## UBAP2L (Ubiquitin associated protein 2 like), Sus scrofa [ENSSSCP00000006985]

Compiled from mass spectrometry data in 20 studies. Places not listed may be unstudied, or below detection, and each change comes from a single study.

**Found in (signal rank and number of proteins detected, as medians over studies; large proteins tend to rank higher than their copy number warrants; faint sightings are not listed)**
- pancreatic ductal organoids	rank 1000 of 8300 (1 study)
- skeletal muscle	rank 310 of 780 (1 study)
- IPEC-J2 cells	rank 640 of 2000 (1 study)
- anterior pituitary cells	rank 1200 of 6400 (1 study)
- IPEC-J2 cells (Sus scrofa with Salmonella enterica)	rank 740 of 2100 (1 study)
- left ventricle	rank 1500 of 5000 (1 study)
- right ventricle	rank 1500 of 5000 (1 study)
- skeletal muscle	rank 1300 of 3000 (1 study)
- airway leukocytes	rank 1100 of 2400 (1 study)
- peripheral blood mononuclear cells	rank 1200 of 2800 (1 study)
- left atrium	rank 1700 of 5200 (1 study)
- lung lower lobe	rank 1400 of 3200 (1 study)
- right atrium	rank 1800 of 5200 (1 study)
- lung upper lobe	rank 1400 of 2900 (1 study)
- liver	rank 2000 of 5600 (1 study)
- pituitary gland	rank 2200 of 6400 (1 study)
- duodenum	rank 1600 of 3500 (1 study)
- proximal colon	rank 1700 of 3500 (1 study)
- pancreas	rank 2300 of 6500 (2 studies)
- lung	rank 1900 of 4200 (2 studies, 1400 to 2400)
- ileum	rank 1700 of 3300 (1 study)
- cerebral cortex	rank 2000 of 4600 (1 study)
- endometrium	rank 2200 of 5100 (1 study)
- lung	rank 2100 of 4600 (1 study)
- cecum	rank 1900 of 3500 (1 study)
- longissimus dorsi muscle	rank 2600 of 5100 (1 study)
- jejunum	rank 2200 of 3500 (1 study)
- caudate nucleus	rank 3500 of 5100 (1 study)

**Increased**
- jejunum of 7-day-old piglets | PEDV infection vs uninfected control | 1.9× (n=7)